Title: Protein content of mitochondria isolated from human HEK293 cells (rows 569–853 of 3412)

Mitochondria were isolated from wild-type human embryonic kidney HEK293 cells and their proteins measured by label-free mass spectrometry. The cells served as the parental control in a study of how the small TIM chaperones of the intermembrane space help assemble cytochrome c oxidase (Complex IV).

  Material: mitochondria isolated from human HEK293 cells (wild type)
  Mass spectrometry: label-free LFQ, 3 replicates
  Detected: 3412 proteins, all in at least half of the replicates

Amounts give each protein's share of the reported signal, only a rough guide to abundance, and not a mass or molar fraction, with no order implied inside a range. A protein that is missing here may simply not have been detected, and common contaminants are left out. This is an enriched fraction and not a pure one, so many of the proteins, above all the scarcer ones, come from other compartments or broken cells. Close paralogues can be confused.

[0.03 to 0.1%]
  ALDH6A1, Methylmalonate-semialdehyde/malonate-semialdehyde dehydrogenase [acylating], mitochondrial: known location: mitochondrion
  GNAI2, Guanine nucleotide-binding protein G(i) subunit alpha-2: known location: cytoplasm and cytoskeleton
  IDH3G, Isocitrate dehydrogenase [NAD] subunit gamma, mitochondrial: known location: mitochondrion
  MRPL53, Large ribosomal subunit protein mL53: known location: mitochondrion
  MTPAP, Poly(A) RNA polymerase, mitochondrial: known location: cytoplasm and mitochondrion
  NDUFC2/NDUFC2-KCTD14, NADH dehydrogenase [ubiquinone] 1 subunit C2: known location: mitochondrion
  PTK7, Inactive tyrosine-protein kinase 7: known location: membrane and cell junction
  RPL10, Large ribosomal subunit protein uL16: known location: cytoplasm
  RPL15, Large ribosomal subunit protein eL15: known location: cytoplasm
  SLC25A4, ADP/ATP translocase 1: known location: mitochondrion and membrane
  TAGLN2, Transgelin-2
  TMED2, Transmembrane emp24 domain-containing protein 2: known location: cytoplasmic vesicle membrane and cytoplasmic vesicle
  TOMM5, Mitochondrial import receptor subunit TOM5 homolog: known location: mitochondrion
  TTC19, Tetratricopeptide repeat protein 19, mitochondrial: known location: mitochondrion

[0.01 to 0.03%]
  ABCB10, ATP-binding cassette sub-family B member 10, mitochondrial: known location: mitochondrion
  ABCC4, ATP-binding cassette sub-family C member 4: known location: basolateral cell membrane and apical cell membrane
  ABHD10, Palmitoyl-protein thioesterase ABHD10, mitochondrial: known location: mitochondrion
  ACLY, ATP-citrate synthase: known location: cytoplasm and cytosol
  ACOT13, Acyl-coenzyme A thioesterase 13: known location: cytoplasm and cytosol
  ACSL1, Long-chain-fatty-acid--CoA ligase 1: known location: mitochondrion and peroxisome
  ACTR3, Actin-related protein 3: known location: cytoplasm and cytoskeleton
  AIMP2, Aminoacyl tRNA synthase complex-interacting multifunctional protein 2: known location: cytoplasm and cytosol
  ALDH3A2, Aldehyde dehydrogenase family 3 member A2: known location: microsome membrane and endoplasmic reticulum
  ALDH4A1, Delta-1-pyrroline-5-carboxylate dehydrogenase, mitochondrial: known location: mitochondrion
  ALDH9A1, 4-trimethylaminobutyraldehyde dehydrogenase: known location: cytoplasm and cytosol
  ANKLE2, Ankyrin repeat and LEM domain-containing protein 2: known location: endoplasmic reticulum
  APMAP, Adipocyte plasma membrane-associated protein: known location: membrane
  APOO, MICOS complex subunit MIC26: known location: mitochondrion and secreted
  APP, Amyloid-beta precursor protein: known location: cell membrane and membrane
  ARF3/ARF1, ADP-ribosylation factor 3: known location: Golgi and cytoplasm
  ASAH1, Acid ceramidase: known location: lysosome and secreted
  ATIC, Bifunctional purine biosynthesis protein ATIC: known location: cytoplasm and cytosol
  ATP5MJ, ATP synthase F(0) complex subunit j, mitochondrial: known location: mitochondrion
  ATP6V1A, V-type proton ATPase catalytic subunit A: known location: cytoplasm and cytosol
  ATP6V1B2, V-type proton ATPase subunit B, brain isoform: known location: apical cell membrane and melanosome
  BCS1L, Mitochondrial chaperone BCS1: known location: mitochondrion
  BPHL, Serine hydrolase BPHL: known location: mitochondrion
  CACYBP, Calcyclin-binding protein: known location: nucleus and cytoplasm
  CALD1, Caldesmon: known location: cytoplasm and cytoskeleton
  CAPZA1, F-actin-capping protein subunit alpha-1: known location: cytoplasm and cytoskeleton
  CAPZB, F-actin-capping protein subunit beta: known location: cytoplasm and cytoskeleton
  CDH2, Cadherin-2: known location: cell membrane and sarcolemma
  CGN, Cingulin: known location: cell junction and tight junction
  CISD2, CDGSH iron-sulfur domain-containing protein 2: known location: endoplasmic reticulum and mitochondrion
  CKAP5, Cytoskeleton-associated protein 5: known location: cytoplasm and cytoskeleton
  CLCC1, Chloride channel CLIC-like protein 1: known location: endoplasmic reticulum
  CNBP, CCHC-type zinc finger nucleic acid binding protein: known location: nucleus and cytoplasm
  COL6A1, Collagen alpha-1(VI) chain: known location: secreted and extracellular space
  COMT, Catechol O-methyltransferase: known location: cytoplasm and cell membrane
  COQ8A, Atypical kinase COQ8A, mitochondrial: known location: mitochondrion
  COX7A2L, Cytochrome c oxidase subunit 7A2-like, mitochondrial: known location: mitochondrion
  CPD, Carboxypeptidase D: known location: cell membrane
  CTSC, Dipeptidyl peptidase 1: known location: lysosome
  CTTN, Src substrate cortactin: known location: cytoplasm and cytoskeleton
  CYB5A, Cytochrome b5: known location: endoplasmic reticulum and microsome membrane
  CYB5R1, NADH-cytochrome b5 reductase 1: known location: membrane
  CYFIP2, Cytoplasmic FMR1-interacting protein 2: known location: cytoplasm and nucleus
  CYP51A1, Lanosterol 14-alpha demethylase: known location: endoplasmic reticulum and microsome membrane
  DBT, Lipoamide acyltransferase component of branched-chain alpha-keto acid dehydrogenase complex, mitochondrial: known location: mitochondrion
  DDRGK1, DDRGK domain-containing protein 1: known location: endoplasmic reticulum
  DDX3X/DDX3Y, ATP-dependent RNA helicase DDX3X: known location: cell membrane and nucleus
  DLG1, Disks large homolog 1: known location: cell membrane and basolateral cell membrane
  DNAJC11, DnaJ homolog subfamily C member 11: known location: mitochondrion
  DNAJC5, DnaJ homolog subfamily C member 5: known location: cytoplasm and cytosol
  DNASE2, Deoxyribonuclease-2-alpha: known location: lysosome
  DYNLL1, Dynein light chain 1, cytoplasmic: known location: cytoplasm and cytoskeleton
  EHD1, EH domain-containing protein 1: known location: recycling endosome membrane and early endosome membrane
  EIF4A1, Eukaryotic initiation factor 4A-I: known location: cytoplasm and perinuclear region
  EIF4G1, Eukaryotic translation initiation factor 4 gamma 1: known location: cytoplasm and nucleus
  EMC1, ER membrane protein complex subunit 1: known location: endoplasmic reticulum
  ENPP1, Ectonucleotide pyrophosphatase/phosphodiesterase family member 1: known location: cell membrane and basolateral cell membrane
  EPHA2, Ephrin type-A receptor 2: known location: cell membrane and cell projection
  ERBIN, Erbin: known location: cell junction and hemidesmosome
  ERO1A, ERO1-like protein alpha: known location: endoplasmic reticulum and Golgi
  ERP44, Endoplasmic reticulum resident protein 44: known location: endoplasmic reticulum
  ESYT2, Extended synaptotagmin-2: known location: cell membrane and endoplasmic reticulum
  ETFDH, Electron transfer flavoprotein-ubiquinone oxidoreductase, mitochondrial: known location: mitochondrion
  EXD2, Exonuclease 3'-5' domain-containing protein 2: known location: mitochondrion and nucleus
  FAF2, FAS-associated factor 2: known location: cytoplasm and lipid droplet
  FAHD2A, Oxaloacetate tautomerase FAHD2A, mitochondrial: known location: mitochondrion
  FARP1, FERM, ARHGEF and pleckstrin domain-containing protein 1: known location: cell membrane and synapse
  FASTKD2, FAST kinase domain-containing protein 2, mitochondrial: known location: mitochondrion
  FDX1, Adrenodoxin, mitochondrial: known location: mitochondrion
  FKBP10, Peptidyl-prolyl cis-trans isomerase FKBP10: known location: endoplasmic reticulum
  FKBP4, Peptidyl-prolyl cis-trans isomerase FKBP4: known location: cytoplasm and cytosol
  FXN, Frataxin, mitochondrial: known location: mitochondrion and cytoplasm
  G3BP1, Ras GTPase-activating protein-binding protein 1: known location: cytoplasm and cytosol
  GALNT7, N-acetylgalactosaminyltransferase 7: known location: Golgi
  GCDH, Glutaryl-CoA dehydrogenase, mitochondrial: known location: mitochondrion
  GCN1, Stalled ribosome sensor GCN1: known location: cytoplasm
  GCSH, Glycine cleavage system H protein, mitochondrial: known location: mitochondrion
  GDI2, Rab GDP dissociation inhibitor beta: known location: cytoplasm and membrane
  GLO1, Lactoylglutathione lyase
  GNAI3, Guanine nucleotide-binding protein G(i) subunit alpha-3: known location: cytoplasm and cell membrane
  GNB2, Guanine nucleotide-binding protein G(I)/G(S)/G(T) subunit beta-2: known location: cytoplasm and perinuclear region
  GNS, N-acetylglucosamine-6-sulfatase: known location: lysosome
  GOLIM4, Golgi integral membrane protein 4: known location: Golgi and endosome membrane
  GSR, Glutathione reductase, mitochondrial: known location: mitochondrion and cytoplasm
  H2BC26/H2BC21/H2BC3/…, Histone H2B type 3-B: known location: nucleus and chromosome
  HCCS, Holocytochrome c-type synthase: known location: mitochondrion and membrane
  HDLBP, Vigilin: known location: cytoplasm and nucleus
  HEXA, Beta-hexosaminidase subunit alpha: known location: lysosome
  HLA-C, HLA class I histocompatibility antigen, C alpha chain: known location: cell membrane and endoplasmic reticulum
  HMGB2, High mobility group protein B2: known location: nucleus and chromosome
  HMOX2, Heme oxygenase 2: known location: microsome membrane and endoplasmic reticulum
  HNRNPC, Heterogeneous nuclear ribonucleoproteins C1/C2: known location: nucleus
  HNRNPH1, Heterogeneous nuclear ribonucleoprotein H: known location: nucleus and nucleoplasm
  HNRNPL, Heterogeneous nuclear ribonucleoprotein L: known location: nucleus and nucleoplasm
  HSDL2, Hydroxysteroid dehydrogenase-like protein 2: known location: peroxisome and mitochondrion
  IKBIP, Inhibitor of nuclear factor kappa-B kinase-interacting protein: known location: endoplasmic reticulum
  ILF3, Interleukin enhancer-binding factor 3: known location: nucleus and nucleolus
  ITPR2, Inositol 1,4,5-trisphosphate-gated calcium channel ITPR2: known location: endoplasmic reticulum and cytoplasmic vesicle
  KIF23, Kinesin-like protein KIF23: known location: nucleus and cytoplasm
  LARS1, Leucine--tRNA ligase, cytoplasmic: known location: cytoplasm
  LARS2, Leucine--tRNA ligase, mitochondrial: known location: mitochondrion
  LCP1, Plastin-2: known location: cytoplasm and cytoskeleton
  LLGL1, Lethal(2) giant larvae protein homolog 1: known location: early endosome membrane and Golgi
  LSR, Lipolysis-stimulated lipoprotein receptor: known location: cell membrane and cell junction
  LSS, Lanosterol synthase: known location: endoplasmic reticulum
  MACROD1, ADP-ribose glycohydrolase MACROD1: known location: nucleus
  MACROH2A1, Core histone macro-H2A.1: known location: nucleus and chromosome
  MATR3, Matrin-3: known location: nucleus
  MCAT, Malonyl-CoA-acyl carrier protein transacylase, mitochondrial: known location: mitochondrion
  MICU1, Calcium uptake protein 1, mitochondrial: known location: mitochondrion
  MIF, Macrophage migration inhibitory factor: known location: secreted and cytoplasm
  MMAB, Corrinoid adenosyltransferase MMAB: known location: mitochondrion
  MPP7, MAGUK p55 subfamily member 7: known location: membrane and lateral cell membrane
  MPRIP, Myosin phosphatase Rho-interacting protein: known location: cytoplasm and cytoskeleton
  MPST, 3-mercaptopyruvate sulfurtransferase: known location: cytoplasm and mitochondrion
  MPZL1, Myelin protein zero-like protein 1: known location: membrane
  MRM3, rRNA methyltransferase 3, mitochondrial: known location: mitochondrion
  MRPL10, Large ribosomal subunit protein uL10m: known location: mitochondrion
  MRPL13, Large ribosomal subunit protein uL13m: known location: mitochondrion
  MRPL15, Large ribosomal subunit protein uL15m: known location: mitochondrion
  MRPL16, Large ribosomal subunit protein uL16m: known location: mitochondrion
  MRPL19, Large ribosomal subunit protein bL19m: known location: mitochondrion
  MRPL24, Large ribosomal subunit protein uL24m: known location: mitochondrion
  MRPL27, Large ribosomal subunit protein bL27m: known location: mitochondrion
  MRPL28, Large ribosomal subunit protein bL28m: known location: mitochondrion
  MRPL30, Large ribosomal subunit protein uL30m: known location: mitochondrion
  MRPL38, Large ribosomal subunit protein mL38: known location: mitochondrion
  MRPL40, Large ribosomal subunit protein mL40: known location: mitochondrion
  MRPL41, Large ribosomal subunit protein mL41: known location: mitochondrion
  MRPL42, Large ribosomal subunit protein mL42: known location: mitochondrion
  MRPL43, Large ribosomal subunit protein mL43: known location: mitochondrion
  MRPL44, Large ribosomal subunit protein mL44: known location: mitochondrion
  MRPL47, Large ribosomal subunit protein uL29m: known location: mitochondrion
  MRPL49, Large ribosomal subunit protein mL49: known location: mitochondrion
  MRPL55, Large ribosomal subunit protein mL55: known location: mitochondrion
  MRPL58, Large ribosomal subunit protein mL62: known location: mitochondrion
  MRPL9, Large ribosomal subunit protein bL9m: known location: mitochondrion
  MRPS15, Small ribosomal subunit protein uS15m: known location: mitochondrion
  MRPS16, Small ribosomal subunit protein bS16m: known location: mitochondrion
  MRPS18A, Large ribosomal subunit protein mL66: known location: mitochondrion
  MRPS18B, Small ribosomal subunit protein mS40: known location: mitochondrion
  MRPS2, Small ribosomal subunit protein uS2m: known location: mitochondrion
  MRPS30, Large ribosomal subunit protein mL65: known location: mitochondrion
  MRPS35, Small ribosomal subunit protein mS35: known location: mitochondrion
  MRRF, Ribosome-recycling factor, mitochondrial: known location: mitochondrion
  NADK2, NAD kinase 2, mitochondrial: known location: mitochondrion
  NAXE, NAD(P)H-hydrate epimerase: known location: mitochondrion and secreted
  NCLN, BOS complex subunit NCLN: known location: endoplasmic reticulum
  NDUFA13, NADH dehydrogenase [ubiquinone] 1 alpha subcomplex subunit 13: known location: mitochondrion and nucleus
  NDUFA7, NADH dehydrogenase [ubiquinone] 1 alpha subcomplex subunit 7: known location: mitochondrion
  NDUFAF3, NADH dehydrogenase [ubiquinone] 1 alpha subcomplex assembly factor 3: known location: nucleus and mitochondrion
  NDUFAF4, NADH dehydrogenase [ubiquinone] 1 alpha subcomplex assembly factor 4: known location: mitochondrion and membrane
  NDUFB10, NADH dehydrogenase [ubiquinone] 1 beta subcomplex subunit 10: known location: mitochondrion
  NDUFB11, NADH dehydrogenase [ubiquinone] 1 beta subcomplex subunit 11, mitochondrial: known location: mitochondrion
  NDUFB7, NADH dehydrogenase [ubiquinone] 1 beta subcomplex subunit 7: known location: mitochondrion
  NDUFB9, NADH dehydrogenase [ubiquinone] 1 beta subcomplex subunit 9: known location: mitochondrion
  NDUFS7, NADH dehydrogenase [ubiquinone] iron-sulfur protein 7, mitochondrial: known location: mitochondrion
  NDUFV2, NADH dehydrogenase [ubiquinone] flavoprotein 2, mitochondrial: known location: mitochondrion
  NFXL1, NF-X1-type zinc finger protein NFXL1: known location: membrane
  NHERF2, Na(+)/H(+) exchange regulatory cofactor NHE-RF2: known location: endomembrane system and nucleus
  NIPSNAP3A, Protein NipSnap homolog 3A: known location: cytoplasm and cytosol
  NLN, Neurolysin, mitochondrial: known location: mitochondrion and cytoplasm
  NPC2, NPC intracellular cholesterol transporter 2: known location: secreted and endoplasmic reticulum
  NPEPPS, Puromycin-sensitive aminopeptidase: known location: cytoplasm and cytosol
  NPM1, Nucleophosmin: known location: nucleus and nucleolus
  NSDHL, Sterol-4-alpha-carboxylate 3-dehydrogenase, decarboxylating: known location: endoplasmic reticulum and lipid droplet
  NT5DC2, 5'-nucleotidase domain-containing protein 2: known location: cytoplasm
  NUCB1, Nucleobindin-1: known location: Golgi and cytoplasm
  NUP155, Nuclear pore complex protein Nup155: known location: nucleus and nuclear pore complex
  NUP205, Nuclear pore complex protein Nup205: known location: nucleus and nuclear pore complex
  NUP214, Nuclear pore complex protein Nup214: known location: nucleus and nuclear pore complex
  NUP93, Nuclear pore complex protein Nup93: known location: nucleus and nuclear pore complex
  NUP98, Nuclear pore complex protein Nup98-Nup96: known location: nucleus and nuclear pore complex
  OCIAD2, OCIA domain-containing protein 2: known location: endosome and mitochondrion
  OCLN, Occludin: known location: cell membrane and cell junction
  OSBPL8, Oxysterol-binding protein-related protein 8: known location: endoplasmic reticulum and nucleus
  PACSIN2, Protein kinase C and casein kinase substrate in neurons protein 2: known location: cytoplasm and cytoskeleton
  PACSIN3, Protein kinase C and casein kinase substrate in neurons protein 3: known location: cytoplasm and cell membrane
  PAICS, Bifunctional phosphoribosylaminoimidazole carboxylase/phosphoribosylaminoimidazole succinocarboxamide synthetase
  PC, Pyruvate carboxylase, mitochondrial: known location: mitochondrion
  PDLIM1, PDZ and LIM domain protein 1: known location: cytoplasm and cytoskeleton
  PEX14, Peroxisomal membrane protein PEX14: known location: peroxisome
  PGRMC2, Membrane-associated progesterone receptor component 2: known location: membrane and nucleus
  PICALM, Phosphatidylinositol-binding clathrin assembly protein: known location: cell membrane and membrane
  PKN2, Serine/threonine-protein kinase N2: known location: cytoplasm and nucleus
  PLD3, 5'-3' exonuclease PLD3: known location: endoplasmic reticulum and lysosome
  PLEC, Plectin: known location: cytoplasm and cytoskeleton
  PLS3, Plastin-3: known location: cytoplasm
  PPA1, Inorganic pyrophosphatase: known location: cytoplasm
  PRDX6, Peroxiredoxin-6: known location: cytoplasm and lysosome
  PRPF8, Pre-mRNA-processing-splicing factor 8: known location: nucleus
  PTBP1, Polypyrimidine tract-binding protein 1: known location: nucleus
  PTGES2, Prostaglandin E synthase 2: known location: Golgi and cytoplasm
  PTGES3, Prostaglandin E synthase 3: known location: cytoplasm
  PTPN13, Tyrosine-protein phosphatase non-receptor type 13: known location: cytoplasm and cytoskeleton
  PTPRF, Receptor-type tyrosine-protein phosphatase F: known location: membrane
  PYCR1, Pyrroline-5-carboxylate reductase 1, mitochondrial: known location: mitochondrion
  QARS1, Glutamine--tRNA ligase: known location: cytoplasm and cytosol
  QSOX2, Sulfhydryl oxidase 2: known location: membrane and secreted
  RAB1A, Ras-related protein Rab-1A: known location: Golgi and endoplasmic reticulum
  RAB2A, Ras-related protein Rab-2A: known location: endoplasmic reticulum and melanosome
  RAB35, Ras-related protein Rab-35: known location: cell membrane and membrane
  RAB6A, Ras-related protein Rab-6A: known location: Golgi and cytoplasmic vesicle
  RAB8A, Ras-related protein Rab-8A: known location: cell membrane and Golgi
  RACGAP1, Rac GTPase-activating protein 1: known location: nucleus and cytoplasm
  RAD50, DNA repair protein RAD50: known location: nucleus and chromosome
  RAE1, mRNA export factor RAE1: known location: cytoplasm and nucleus
  RAI14, Ankycorbin: known location: cytoplasm and cytoskeleton
  RANBP1, Ran-specific GTPase-activating protein
  RAP1B/RAP1BL, Ras-related protein Rap-1b: known location: cell membrane and cytoplasm
  RDH11, Retinol dehydrogenase 11: known location: endoplasmic reticulum
  RMDN3, Regulator of microtubule dynamics protein 3: known location: mitochondrion and cytoplasm
  RPL11, Large ribosomal subunit protein uL5: known location: nucleus and nucleolus
  RPL13, Large ribosomal subunit protein eL13: known location: cytoplasm
  RPL14, Large ribosomal subunit protein eL14: known location: cytoplasm
  RPL18A, Large ribosomal subunit protein eL20: known location: cytoplasm
  RPL21, Large ribosomal subunit protein eL21: known location: cytoplasm and cytosol
  RPL24, Large ribosomal subunit protein eL24: known location: cytoplasm
  RPL27, Large ribosomal subunit protein eL27: known location: cytoplasm and cytosol
  RPL28, Large ribosomal subunit protein eL28: known location: cytoplasm
  RPL32, Large ribosomal subunit protein eL32: known location: cytoplasm
  RPS11, Small ribosomal subunit protein uS17: known location: cytoplasm and nucleus
  RPS18, Small ribosomal subunit protein uS13: known location: cytoplasm
  RPS20, Small ribosomal subunit protein uS10: known location: cytoplasm
  RPS25, Small ribosomal subunit protein eS25: known location: cytoplasm
  RPS27, Small ribosomal subunit protein eS27: known location: cytoplasm and nucleus
  RPS7, Small ribosomal subunit protein eS7: known location: cytoplasm and cytoskeleton
  RPS8, Small ribosomal subunit protein eS8: known location: cytoplasm and membrane
  RTN3, Reticulon-3: known location: endoplasmic reticulum and Golgi
  SCAMP3, Secretory carrier-associated membrane protein 3: known location: membrane
  SCARB2, Lysosome membrane protein 2: known location: lysosome
  SCO1, Protein SCO1 homolog, mitochondrial: known location: mitochondrion
  SEC61A1, Protein transport protein Sec61 subunit alpha isoform 1: known location: endoplasmic reticulum
  SEC62, Translocation protein SEC62: known location: endoplasmic reticulum
  SEPTIN7, Septin-7: known location: cytoplasm and chromosome
  SFXN3, Sideroflexin-3: known location: mitochondrion
  SLC35A4, SLC35A4 upstream open reading frame protein: known location: mitochondrion
  SMC1A, Structural maintenance of chromosomes protein 1A: known location: nucleus and chromosome
  SNAP23, Synaptosomal-associated protein 23: known location: cell membrane and synapse
  SNTB2, Beta-2-syntrophin: known location: membrane and cytoplasmic vesicle
  SPCS2, Signal peptidase complex subunit 2: known location: endoplasmic reticulum
  STIM1, Stromal interaction molecule 1: known location: cell membrane and endoplasmic reticulum
  STUB1, E3 ubiquitin-protein ligase CHIP: known location: cytoplasm and nucleus
  STX7, Syntaxin-7: known location: early endosome membrane
  STXBP3, Syntaxin-binding protein 3: known location: cytoplasm and cytosol
  TBCA, Tubulin-specific chaperone A: known location: cytoplasm and cytoskeleton
  TBL2, Transducin beta-like protein 2
  TIMM10, Mitochondrial import inner membrane translocase subunit Tim10: known location: mitochondrion
  TIMM8B, Mitochondrial import inner membrane translocase subunit Tim8 B: known location: mitochondrion
  TIMMDC1, Complex I assembly factor TIMMDC1, mitochondrial: known location: mitochondrion
  TM9SF4, Transmembrane 9 superfamily member 4: known location: membrane and Golgi
  TMED4, Transmembrane emp24 domain-containing protein 4: known location: endoplasmic reticulum
  TMED9, Transmembrane emp24 domain-containing protein 9: known location: endoplasmic reticulum and Golgi
  TMEM43, Transmembrane protein 43: known location: endoplasmic reticulum and nucleus
  TMPO, Lamina-associated polypeptide 2, isoform alpha: known location: nucleus and chromosome
  TMTC3, Protein O-mannosyl-transferase TMTC3: known location: membrane and endoplasmic reticulum
  TRIM4, E3 ubiquitin-protein ligase TRIM4: known location: cytoplasm
  TXN2, Thioredoxin, mitochondrial: known location: mitochondrion
  TXNRD2, Thioredoxin reductase 2, mitochondrial: known location: mitochondrion
  UBA1, Ubiquitin-like modifier-activating enzyme 1: known location: cytoplasm and mitochondrion
  UFL1, E3 UFM1-protein ligase 1: known location: endoplasmic reticulum and cytoplasm
  UQCC6, Ubiquinol-cytochrome c reductase complex assembly factor 6: known location: mitochondrion
  VAMP8, Vesicle-associated membrane protein 8: known location: lysosome and early endosome membrane
  VAPB, Vesicle-associated membrane protein-associated protein B/C: known location: endoplasmic reticulum
  VARS2, Valine--tRNA ligase, mitochondrial: known location: mitochondrion
  VAT1, Synaptic vesicle membrane protein VAT-1 homolog: known location: cytoplasm and mitochondrion
  XPNPEP3, Xaa-Pro aminopeptidase 3: known location: mitochondrion and cytoplasm
  YARS1, Tyrosine--tRNA ligase, cytoplasmic: known location: cytoplasm and nucleus
  YES1, Tyrosine-protein kinase Yes: known location: cell membrane and cytoplasm
  YWHAQ, 14-3-3 protein theta: known location: cytoplasm
  ZMPSTE24, CAAX prenyl protease 1 homolog: known location: endoplasmic reticulum and nucleus